== OsJ_30905 – V-type proton ATPase subunit a in Oryza sativa ==

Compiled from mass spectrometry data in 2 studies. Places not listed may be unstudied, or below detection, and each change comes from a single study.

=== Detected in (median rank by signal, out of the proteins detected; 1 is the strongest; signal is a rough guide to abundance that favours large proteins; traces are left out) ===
* seed; no. 1400 of 6000 (1 study)
* leaf; no. 2100 of 9100 (2 studies, 680 to 3500)

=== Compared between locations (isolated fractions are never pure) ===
* seed vs leaf — Oryza sativa — 2.3-fold lower (n=3)